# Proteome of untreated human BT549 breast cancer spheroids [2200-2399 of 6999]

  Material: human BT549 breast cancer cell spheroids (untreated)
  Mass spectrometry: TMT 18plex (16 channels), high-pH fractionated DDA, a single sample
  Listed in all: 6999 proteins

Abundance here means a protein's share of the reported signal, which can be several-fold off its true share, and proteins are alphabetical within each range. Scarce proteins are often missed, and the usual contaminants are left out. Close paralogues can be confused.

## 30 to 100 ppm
symbol	accession	name
AACS	Q86V21	Acetoacetyl-CoA synthetase
ABHD11	Q8NFV4	sn-1-specific diacylglycerol lipase ABHD11
ABHD12	Q8N2K0	Lysophosphatidylserine lipase ABHD12
ABHD14B	Q96IU4	Putative protein-lysine deacylase ABHD14B
ADPRS	Q9NX46	ADP-ribosylhydrolase ARH3
AGFG1	P52594	Arf-GAP domain and FG repeat-containing protein 1
AKAP13	Q12802	A-kinase anchor protein 13
AKAP17A	Q02040	A-kinase anchor protein 17A
AKAP8	O43823	A-kinase anchor protein 8
AKR7A2	O43488	Aflatoxin B1 aldehyde reductase member 2
ALAD	P13716	Delta-aminolevulinic acid dehydratase
ALDH1B1	P30837	Aldehyde dehydrogenase X, mitochondrial
ALDOC	P09972	Fructose-bisphosphate aldolase C
ANP32E	Q9BTT0	Acidic leucine-rich nuclear phosphoprotein 32 family member E
AP2S1	P53680	AP-2 complex subunit sigma
ASH2L	Q9UBL3	Set1/Ash2 histone methyltransferase complex subunit ASH2
ASL	P04424	Argininosuccinate lyase
ATP5MG	O75964	ATP synthase F(0) complex subunit g, mitochondrial
ATP6AP1	Q15904	V-type proton ATPase subunit S1
BAIAP2	Q9UQB8	BAR/IMD domain-containing adapter protein 2
BCAR3	O75815	Breast cancer anti-estrogen resistance protein 3
BST2	Q10589	Bone marrow stromal antigen 2
CBL	P22681	E3 ubiquitin-protein ligase CBL
CBR3	O75828	Carbonyl reductase [NADPH] 3
CCDC22	O60826	Coiled-coil domain-containing protein 22
CD2AP	Q9Y5K6	CD2-associated protein
CDK7	P50613	Cyclin-dependent kinase 7
CEBPB	P17676	CCAAT/enhancer-binding protein beta
CHMP1A	Q9HD42	Charged multivesicular body protein 1a
CHP1	Q99653	Calcineurin B homologous protein 1
CLCC1	Q96S66	Chloride channel CLIC-like protein 1
CLPTM1	O96005	Putative lipid scramblase CLPTM1
CMAS	Q8NFW8	N-acylneuraminate cytidylyltransferase
CNOT2	Q9NZN8	CCR4-NOT transcription complex subunit 2
CNPY2	Q9Y2B0	Protein canopy homolog 2
COA3	Q9Y2R0	Cytochrome c oxidase assembly factor 3 homolog, mitochondrial
COG3	Q96JB2	Conserved oligomeric Golgi complex subunit 3
CORO7	P57737	Coronin-7
COX6B1	P14854	Cytochrome c oxidase subunit 6B1
CSK	P41240	Tyrosine-protein kinase CSK
CTCF	P49711	Transcriptional repressor CTCF
DAGLB	Q8NCG7	Diacylglycerol lipase-beta
DBR1	Q9UK59	Lariat debranching enzyme
DCPS	Q96C86	m7GpppX diphosphatase
DDX20	Q9UHI6	Probable ATP-dependent RNA helicase DDX20
DDX54	Q8TDD1	ATP-dependent RNA helicase DDX54
DENND4C	Q5VZ89	DENN domain-containing protein 4C
DENR	O43583	Density-regulated protein
DHTKD1	Q96HY7	2-oxoadipate dehydrogenase complex component E1
DLGAP4	Q9Y2H0	Disks large-associated protein 4
DNAAF5	Q86Y56	Dynein axonemal assembly factor 5
DNAJC2	Q99543	DnaJ homolog subfamily C member 2
DNMBP	Q6XZF7	Dynamin-binding protein
DNPEP	Q9ULA0	Aspartyl aminopeptidase
EIF2B4	Q9UI10	Translation initiation factor eIF2B subunit delta
EIF3M	Q7L2H7	Eukaryotic translation initiation factor 3 subunit M
EIF6	P56537	Eukaryotic translation initiation factor 6
ELP2	Q6IA86	Elongator complex protein 2
EMC7	Q9NPA0	Endoplasmic reticulum membrane protein complex subunit 7
EML1	O00423	Echinoderm microtubule-associated protein-like 1
EML3	Q32P44	Echinoderm microtubule-associated protein-like 3
ENSEMBL:ENSBTAP00000037665	ENSEMBL:ENSBTAP00000037665	(Bos taurus) similar to Pregnancy zone protein, partial
ESF1	Q9H501	ESF1 homolog
EXOC8	Q8IYI6	Exocyst complex component 8
FAF1	Q9UNN5	FAS-associated factor 1
FAM83H	Q6ZRV2	Protein FAM83H
FBXO22	Q8NEZ5	F-box only protein 22
FDFT1	P37268	Squalene synthase
FDXR	P22570	NADPH:adrenodoxin oxidoreductase, mitochondrial
GCLC	P48506	Glutamate--cysteine ligase catalytic subunit
GEMIN4	P57678	Gem-associated protein 4
GGCT	O75223	Gamma-glutamylcyclotransferase
GGPS1	O95749	Geranylgeranyl pyrophosphate synthase
GHITM	Q9H3K2	Growth hormone-inducible transmembrane protein
GJA1	P17302	Gap junction alpha-1 protein
GM2A	P17900	Ganglioside GM2 activator
GMPPA	Q96IJ6	Mannose-1-phosphate guanylyltransferase regulatory subunit alpha
GNB1	P62873	Guanine nucleotide-binding protein G(I)/G(S)/G(T) subunit beta-1
GTF2F1	P35269	General transcription factor IIF subunit 1
GUK1	Q16774	Guanylate kinase
HDHD3	Q9BSH5	Haloacid dehalogenase-like hydrolase domain-containing protein 3
HELLS	Q9NRZ9	Lymphoid-specific helicase
HMBS	P08397	Porphobilinogen deaminase
HMGN5	P82970	High mobility group nucleosome-binding domain-containing protein 5
HNRNPH2	P55795	Heterogeneous nuclear ribonucleoprotein H2
HS1BP3	Q53T59	HCLS1-binding protein 3
HSPA13	P48723	Heat shock 70 kDa protein 13
IDH3B	O43837	Isocitrate dehydrogenase [NAD] subunit beta, mitochondrial
IDI1	Q13907	Isopentenyl-diphosphate Delta-isomerase 1
IFIT3	O14879	Interferon-induced protein with tetratricopeptide repeats 3
IL6ST	P40189	Interleukin-6 receptor subunit beta
ILVBL	A1L0T0	2-hydroxyacyl-CoA lyase 2
KIF13A	Q9H1H9	Kinesin-like protein KIF13A
LYPLA2	O95372	Acyl-protein thioesterase 2
MAP2K3	P46734	Dual specificity mitogen-activated protein kinase kinase 3
MAP4K4	O95819	Mitogen-activated protein kinase kinase kinase kinase 4
MAP7D1	Q3KQU3	MAP7 domain-containing protein 1
MCCC1	Q96RQ3	Methylcrotonoyl-CoA carboxylase subunit alpha, mitochondrial
MCRIP1	C9JLW8	Mapk-regulated corepressor-interacting protein 1
MDK	P21741	Midkine
METTL3	Q86U44	N(6)-adenosine-methyltransferase catalytic subunit METTL3
MFGE8	Q08431	Lactadherin
MLH1	P40692	DNA mismatch repair protein Mlh1
MMGT1	Q8N4V1	ER membrane protein complex subunit 5
MRPL1	Q9BYD6	Large ribosomal subunit protein uL1m
MRPL12	P52815	Large ribosomal subunit protein bL12m
MRPL21	Q7Z2W9	Large ribosomal subunit protein bL21m
MRPL38	Q96DV4	Large ribosomal subunit protein mL38
MRPS18A	Q9NVS2	Large ribosomal subunit protein mL66
MRPS25	P82663	Small ribosomal subunit protein mS25
MRRF	Q96E11	Ribosome-recycling factor, mitochondrial
MRTFB	Q9ULH7	Myocardin-related transcription factor B
MTX1	Q13505	Metaxin-1
MYO1E	Q12965	Unconventional myosin-Ie
MYO5A	Q9Y4I1	Unconventional myosin-Va
NACA	Q13765	Nascent polypeptide-associated complex subunit alpha
NADK2	Q4G0N4	NAD kinase 2, mitochondrial
NDRG1	Q92597	Protein NDRG1
NDUFA7	O95182	NADH dehydrogenase [ubiquinone] 1 alpha subcomplex subunit 7
NDUFS6	O75380	NADH dehydrogenase [ubiquinone] iron-sulfur protein 6, mitochondrial
NELFB	Q8WX92	Negative elongation factor B
NEMP1	O14524	Nuclear envelope integral membrane protein 1
NFIX	Q14938	Nuclear factor 1 X-type
NFKB1	P19838	Nuclear factor NF-kappa-B p105 subunit
NIF3L1	Q9GZT8	NIF3-like protein 1
NOC2L	Q9Y3T9	Nucleolar complex protein 2 homolog
NOL11	Q9H8H0	Nucleolar protein 11
NUP85	Q9BW27	Nuclear pore complex protein Nup85
P3H4	Q92791	Endoplasmic reticulum protein SC65
PANK4	Q9NVE7	4'-phosphopantetheine phosphatase
PCCA	P05165	Propionyl-CoA carboxylase alpha chain, mitochondrial
PDE12	Q6L8Q7	2',5'-phosphodiesterase 12
PFKFB2	O60825	6-phosphofructo-2-kinase/fructose-2,6-bisphosphatase 2
PHLDB2	Q86SQ0	Pleckstrin homology-like domain family B member 2
PIP4K2C	Q8TBX8	Phosphatidylinositol 5-phosphate 4-kinase type-2 gamma
PLEKHF1	Q96S99	Pleckstrin homology domain-containing family F member 1
POGZ	Q7Z3K3	Pogo transposable element with ZNF domain
POLR1E	Q9GZS1	DNA-directed RNA polymerase I subunit RPA49
POLR2E	P19388	DNA-directed RNA polymerases I, II, and III subunit RPABC1
PPP1R10	Q96QC0	Serine/threonine-protein phosphatase 1 regulatory subunit 10
PPP1R2	P41236	Protein phosphatase inhibitor 2
PPT1	P50897	Palmitoyl-protein thioesterase 1
PRIM1	P49642	DNA primase small subunit
PRXL2A	Q9BRX8	Peroxiredoxin-like 2A
PTCD3	Q96EY7	Small ribosomal subunit protein mS39
PTPRF	P10586	Receptor-type tyrosine-protein phosphatase F
PXK	Q7Z7A4	PX domain-containing protein kinase-like protein
PXN	P49023	Paxillin
QRICH1	Q2TAL8	Transcriptional regulator QRICH1
QSOX2	Q6ZRP7	Sulfhydryl oxidase 2
RAB3GAP1	Q15042	Rab3 GTPase-activating protein catalytic subunit
RABGEF1	Q9UJ41	Rab5 GDP/GTP exchange factor
RBM27	Q9P2N5	RNA-binding protein 27
RCC1	P18754	Regulator of chromosome condensation
REEP3	Q6NUK4	Receptor expression-enhancing protein 3
RING1	Q06587	E3 ubiquitin-protein ligase RING1
RRP1B	Q14684	Ribosomal RNA processing protein 1 homolog B
RRS1	Q15050	Ribosome biogenesis regulatory protein homolog
RTF1	Q92541	RNA polymerase-associated protein RTF1 homolog
SCAMP1	O15126	Secretory carrier-associated membrane protein 1
SCARB1	Q8WTV0	Scavenger receptor class B member 1
SDAD1	Q9NVU7	Protein SDA1 homolog
SEC23IP	Q9Y6Y8	SEC23-interacting protein
SEMA3C	Q99985	Semaphorin-3C
SLC1A5	Q15758	Neutral amino acid transporter B(0)
SLC25A1	P53007	Tricarboxylate transport protein, mitochondrial
SLC4A1AP	Q9BWU0	Kanadaptin
SLC5A3	P53794	Sodium/myo-inositol cotransporter
SMG8	Q8ND04	Nonsense-mediated mRNA decay factor SMG8
SNAP29	O95721	Synaptosomal-associated protein 29
SNRPB2	P08579	U2 small nuclear ribonucleoprotein B''
SNX1	Q13596	Sorting nexin-1
SPPL2A	Q8TCT8	Signal peptide peptidase-like 2A
SRPRB	Q9Y5M8	Signal recognition particle receptor subunit beta
STK10	O94804	Serine/threonine-protein kinase 10
STX3	Q13277	Syntaxin-3
SUGP2	Q8IX01	SURP and G-patch domain-containing protein 2
SYNE3	Q6ZMZ3	Nesprin-3
TATDN1	Q6P1N9	Deoxyribonuclease TATDN1
TBL3	Q12788	Transducin beta-like protein 3
TGOLN2	O43493	Trans-Golgi network integral membrane protein 2
THOC3	Q96J01	THO complex subunit 3
THOC7	Q6I9Y2	THO complex subunit 7
TIMM50	Q3ZCQ8	Mitochondrial import inner membrane translocase subunit TIM50
TIMMDC1	Q9NPL8	Complex I assembly factor TIMMDC1, mitochondrial
TLE3	Q04726	Transducin-like enhancer protein 3
TRAPPC3	O43617	Trafficking protein particle complex subunit 3
TRIO	O75962	Triple functional domain protein
TRIP12	Q14669	E3 ubiquitin-protein ligase TRIP12
UBE2R2	Q712K3	Ubiquitin-conjugating enzyme E2 R2
UGGT2	Q9NYU1	UDP-glucose:glycoprotein glucosyltransferase 2
VIRMA	Q69YN4	Protein virilizer homolog
WBP2	Q969T9	WW domain-binding protein 2
WDR48	Q8TAF3	WD repeat-containing protein 48
XPO4	Q9C0E2	Exportin-4
XRCC1	P18887	DNA repair protein XRCC1
YTHDF2	Q9Y5A9	YTH domain-containing family protein 2
ZC3H4	Q9UPT8	Zinc finger CCCH domain-containing protein 4
ZFPL1	O95159	Zinc finger protein-like 1
ZYX	Q15942	Zyxin